Title: Felis catus ITIH1 (Inter-alpha-trypsin inhibitor heavy chain H1) [A0ABI8AD18]

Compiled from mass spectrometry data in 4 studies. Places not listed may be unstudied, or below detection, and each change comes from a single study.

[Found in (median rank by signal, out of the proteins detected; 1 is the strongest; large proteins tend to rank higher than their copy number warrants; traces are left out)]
* blood serum [no. 30 of 860 (2 studies, 28 to 32)]
* renal medulla [no. 270 of 2400 (1 study)]
* renal cortex [no. 610 of 2600 (1 study)]
* connective tissue [no. 800 of 1800 (1 study)]